Protein content of maturing Xenopus laevis oocytes at germinal vesicle breakdown [1-203 of 5096]

Oocytes were taken from adult female frogs, injected with TRIM21 mRNA and a control anti-GST antibody, and induced to mature with progesterone. They were collected at germinal vesicle breakdown. Oocytes were homogenised and spun at high speed, which removes most yolk, before digestion. The protein measurements come from peptides left over after phosphopeptide enrichment.

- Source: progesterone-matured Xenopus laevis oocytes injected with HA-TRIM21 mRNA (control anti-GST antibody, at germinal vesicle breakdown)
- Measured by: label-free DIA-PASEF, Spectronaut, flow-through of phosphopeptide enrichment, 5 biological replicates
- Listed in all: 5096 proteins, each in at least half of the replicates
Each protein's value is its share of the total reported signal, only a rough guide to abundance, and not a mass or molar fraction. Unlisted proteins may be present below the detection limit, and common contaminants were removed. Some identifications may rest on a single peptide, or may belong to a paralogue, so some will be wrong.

gene	description	abundance (ppm)
XELAEV_18036725mg	Glyceraldehyde-3-phosphate dehydrogenase	12000
actb	Actin, cytoplasmic 1	11000
eno1.S	phosphopyruvate hydratase	9200
LOC108702641	Tubulin beta chain	9100
tpi1.L	Triosephosphate isomerase	7500
ckb.L	creatine kinase	7300
tubb4	Tubulin beta-4 chain	7200
LOC121402019	Intelectin-1-like	6500
tpi1	Triosephosphate isomerase	6300
rps18.S	Small ribosomal subunit protein uS13	6300
XELAEV_18047117mg	Uridine phosphorylase	6000
pkm.L	Pyruvate kinase	6000
aldoa.S	Fructose-bisphosphate aldolase	5800
ran	GTP-binding nuclear protein Ran	5800
tubal3.L	Tubulin alpha chain	5700
rps3-a	Small ribosomal subunit protein uS3A	5600
mdh1	Malate dehydrogenase, cytoplasmic	5600
MGC82327	Glutathione S-transferase omega	5400
mdh2.L	Malate dehydrogenase	5300
XELAEV_18025207mg	40S ribosomal protein S8	5200
hpgds.S	glutathione transferase	5200
XELAEV_18006532mg	Glyoxylate reductase/hydroxypyruvate reductase	5100
mdh1.L	Malate dehydrogenase	4900
ldhb.S	L-lactate dehydrogenase	4600
gstm1.S	Glutathione S-transferase	4600
rpl22	Large ribosomal subunit protein eL22	4600
LOC108716102	Heat shock protein HSP 90-beta isoform X2	4600
ahcy-b	Adenosylhomocysteinase B	4400
XELAEV_18020556mg	Protein disulfide-isomerase	4400
rpl4-b	Large ribosomal subunit protein uL4B	4100
N/A	Nucleoside diphosphate kinase A1	4100
vcp.L	Transitional endoplasmic reticulum ATPase	4000
rpsa	Small ribosomal subunit protein uS2	3800
ybx2-a	Y-box-binding protein 2-A	3700
rplp0.L	60S acidic ribosomal protein P0	3700
XELAEV_18025425mg	Peroxiredoxin-6	3700
hspa8.L	Heat shock protein family A (Hsp70) member 8 L homeolog	3700
XELAEV_18023072mg	thioredoxin-dependent peroxiredoxin	3600
tubb	Tubulin beta chain	3600
pgk1	Phosphoglycerate kinase	3600
cct6a.L	T-complex protein 1 subunit zeta	3600
eef2.1.L	Elongation factor 2	3600
XELAEV_18038467mg	transketolase	3600
XELAEV_18015006mg	Tubulin alpha chain	3500
XELAEV_18037699mg	Large ribosomal subunit protein uL15/eL18 domain-containing protein	3500
XELAEV_18004746mg	Phosphoglycerate kinase	3300
cct3	T-complex protein 1 subunit gamma	3300
LOC108701277	Uncharacterized protein LOC108701277 isoform X2	3100
eef1d	Elongation factor 1-delta	3100
XELAEV_18028947mg	T-complex protein 1 subunit alpha	3100
LOC100049095	60S ribosomal protein L13	3100
XELAEV_18032227mg	2-iminobutanoate/2-iminopropanoate deaminase	3100
XELAEV_18028479mg	T-complex protein 1 subunit delta	3000
atic.S	Bifunctional purine biosynthesis protein ATIC	3000
pa2g4.S	Peptidase M24 domain-containing protein	3000
XELAEV_18038372mg	60S ribosomal protein L7a	2900
XELAEV_18005062mg	Fibrinogen C-terminal domain-containing protein	2900
XELAEV_18023641mg	Aconitate hydratase, mitochondrial	2900
rps4	Small ribosomal subunit protein eS4	2800
fau.S	Ubiquitin-like protein FUBI	2800
XELAEV_18021697mg	Small ribosomal subunit protein uS15	2800
sod1-b	Superoxide dismutase [Cu-Zn] B	2700
plin2.L	Perilipin	2700
rps6	Small ribosomal subunit protein eS6	2700
rps7	Small ribosomal subunit protein eS7	2700
acta1.L	Actin, alpha skeletal muscle	2700
XELAEV_18046311mg	DEP domain-containing protein	2600
pdia3.L	Protein disulfide-isomerase	2600
XELAEV_18019080mg	Peroxiredoxin-2	2600
LOC108706570	Large ribosomal subunit protein uL6	2600
got1.S	Aspartate aminotransferase	2600
rps14.L	40S ribosomal protein S14 isoform X1	2600
got2.S	Aspartate aminotransferase	2600
rps25.L	40S ribosomal protein S25	2500
rpl3.S	Large ribosomal subunit protein uL3	2500
rps28p9.S	Small ribosomal subunit protein eS28	2500
XELAEV_18022201mg	Peroxiredoxin-5	2500
XELAEV_18007619mg	Glutathione S-transferase theta-1	2500
rpl35.L	Large ribosomal subunit protein uL29	2500
LOC121399267	Intelectin-1-like	2500
gpi.L	Glucose-6-phosphate isomerase	2500
cct7.L	T-complex protein 1 subunit eta	2500
calm1/calm2-a/calm2-b	Calmodulin-1	2400
XELAEV_18016554mg	Arachidonate lipoxygenase 3	2400
XELAEV_18039104mg	Small ribosomal subunit protein RACK1	2400
cirbp-b	Cold-inducible RNA-binding protein B	2400
XELAEV_18045092mg	Globin family profile domain-containing protein	2400
gyg1.S	glycogenin glucosyltransferase	2400
eef1g-a	Elongation factor 1-gamma-A	2400
anxa1.1.L	Annexin	2400
aldoc.L	Fructose-bisphosphate aldolase	2300
rpl7.S	Large ribosomal subunit protein uL30	2300
pygl.S	Alpha-1,4 glucan phosphorylase	2300
XELAEV_18037805mg	Small ribosomal subunit protein uS4	2200
LOC108711268	TRPM8 channel-associated factor homolog	2200
XELAEV_18033896mg	Large ribosomal subunit protein eL30	2200
XELAEV_18035356mg	Large ribosomal subunit protein uL15	2200
rpl12.L	Large ribosomal subunit protein uL11	2100
atp5f1a.L	ATP synthase subunit alpha	2100
cct8.L	T-complex protein 1 subunit theta	2100
XELAEV_18038892mg	Phosphoglycerate kinase	2100
rpl31	Large ribosomal subunit protein eL31	2000
hspd1.L	60 kDa heat shock protein, mitochondrial	2000
hspa5.L	78 kDa glucose-regulated protein	2000
XELAEV_18044849mg	Bifunctional purine biosynthesis protein ATIC	1900
ckb.S	creatine kinase	1900
gpi.S	Glucose-6-phosphate isomerase	1900
dbi.S	Acyl-CoA-binding protein	1900
cfl1-a	Cofilin-1-A	1900
cgl.2	Egg cortical granule lectin	1900
pkm	Pyruvate kinase PKM	1900
LOC108712987	Potassium/sodium hyperpolarization-activated cyclic nucleotide-gated channel 3	1800
LOC108698272	Thymosin beta-4	1800
XELAEV_18030845mg	EF-hand domain-containing protein	1800
aldh7a1.L	aldehyde dehydrogenase (NAD(+))	1800
LOC121394610	Large ribosomal subunit protein eL14	1800
XELAEV_18044959mg	Elongation factor 1-beta	1800
rpl13a.S	Large ribosomal subunit protein uL13	1800
rpl10a	Large ribosomal subunit protein uL1	1700
XELAEV_18006379mg	Saposin A-type domain-containing protein	1700
rps2.S	Small ribosomal subunit protein uS5	1700
cct2.L	T-complex protein 1 subunit beta	1700
tkt.L	Transketolase	1700
rps13	Small ribosomal subunit protein uS15	1700
XELAEV_18017384mg	Endoplasmin	1700
aco2.S	Aconitate hydratase, mitochondrial	1700
vwa5a.2.L	von Willebrand factor A domain containing 5A, gene 2 L homeolog isoform X1	1700
gapdh.L	Glyceraldehyde-3-phosphate dehydrogenase	1700
ftcd.L	Formimidoyltransferase-cyclodeaminase	1700
ddx6	ATP-dependent RNA helicase ddx6	1600
ppib.L	Peptidyl-prolyl cis-trans isomerase	1600
XELAEV_18023555mg	STI1 domain-containing protein	1600
hspe1.S	10 kDa heat shock protein, mitochondrial	1600
acadm.L	Medium-chain specific acyl-CoA dehydrogenase, mitochondrial	1600
XELAEV_18045095mg	Globin family profile domain-containing protein	1600
rpl23.L	Large ribosomal subunit protein uL14	1600
mif	Macrophage migration inhibitory factor	1600
XELAEV_18008996mg	Large ribosomal subunit protein uL6	1600
rpl23a.L	60S ribosomal protein L23a	1600
rps16.S	Small ribosomal subunit protein uS9	1600
XELAEV_18031782mg	Cytosolic non-specific dipeptidase	1600
XELAEV_18019581mg	ATP-dependent RNA helicase	1600
hspa9.L	Stress-70 protein, mitochondrial	1500
rpl18a.L	60S ribosomal protein L18a	1500
LOC100036902	LOC100036902 protein	1500
XELAEV_18047014mg	Tubulin alpha chain	1500
psma6.L	Proteasome subunit alpha type	1500
rps27a.L	Ubiquitin-ribosomal protein eS31 fusion protein	1500
XELAEV_18005411mg	HMG box domain-containing protein	1500
psma7-b/psma7-a	Proteasome subunit alpha type-7-B	1500
rps23.S	Small ribosomal subunit protein uS12	1400
psmc2.S	26S proteasome regulatory subunit 7	1400
psmd11.S	26S proteasome non-ATPase regulatory subunit 11	1400
N1	Histone-binding protein N1/N2	1400
rps5.L	40S ribosomal protein S5	1400
rpl6.L	60S ribosomal protein L6	1400
actc1/act2	Actin, alpha cardiac muscle 1	1400
LOC108715122	Pyruvate carboxylase	1400
rpl8	Large ribosomal subunit protein uL2	1300
wdr1-a	WD repeat-containing protein 1-A	1300
eif5a.L	Eukaryotic translation initiation factor 5A-1	1300
cap1.S	Adenylyl cyclase-associated protein	1300
XELAEV_18045050mg	10 kDa heat shock protein, mitochondrial	1300
XELAEV_18044306mg	Large ribosomal subunit protein uL13	1300
XELAEV_18044446mg	SfiI-subtelomeric related protein family member	1300
eef1g-b	Elongation factor 1-gamma-B	1300
psma3.L	Proteasome subunit alpha type	1300
XELAEV_18021722mg	Proteasome subunit alpha type	1300
anxa1.2.S	Annexin	1300
ywhab-a	14-3-3 protein beta/alpha-A	1300
MGC114789	Small ribosomal subunit protein uS8	1300
XELAEV_18008117mg	Dihydrofolate reductase	1300
cfl1-b	Cofilin-1-B	1200
akr1b1.S	Aldo-keto reductase family 1 member B1	1200
psmc3.S	AAA+ ATPase domain-containing protein	1200
XELAEV_18037565mg	protein deglycase	1200
tuba	Tubulin alpha chain	1200
XB5871767.L	LOC100137677 protein	1200
ywhaz	14-3-3 protein zeta	1200
XELAEV_18005622mg	Annexin	1200
LOC108695576	Histone H2A	1200
rpl10.S	Large ribosomal subunit protein uL16	1200
XELAEV_18015901mg	ATP synthase subunit beta	1200
actg1	Actin, cytoplasmic 2	1200
ybx2-b	Y-box-binding protein 2-B	1200
kpnb1.S	Importin subunit beta isoform X1	1200
rps26.S	40S ribosomal protein S26	1200
psma5.L	Proteasome subunit alpha type	1200
rps19.L	Small ribosomal subunit protein eS19	1200
cse1l	Exportin-2	1100
XELAEV_18025568mg	STI1 domain-containing protein	1100
rplp2.S	Large ribosomal subunit protein P2	1100
XELAEV_18011978mg	Large ribosomal subunit protein P2	1100
suclg1.S	Succinate--CoA ligase	1100
paics.L	Multifunctional protein ADE2-like isoform X3	1100
XELAEV_18015312mg	Malate dehydrogenase	1100
p4hb.S	Protein disulfide-isomerase	1100
LOC108714181	Vitellogenin-A1	1100
LOC108704215	Elongation factor Tu	1100
tubb2	Tubulin beta-2 chain	1100
prdx3.S	Thioredoxin-dependent peroxide reductase, mitochondrial	1100
uba1.L	E1 ubiquitin-activating enzyme	1100
park7.L	protein deglycase	1100

Glycolytic enzymes (GAPDH, enolase, triosephosphate isomerase, aldolase, pyruvate kinase), actin, tubulins and ribosomal proteins dominate, as expected for the large cytoplasmic store of an oocyte. The lectin intelectin-1-like, related to the oocyte cortical granule lectin, is also among the most abundant. Yolk proteins are largely lost in the clearing spin, so the list reflects the soluble cytoplasm more than the whole cell.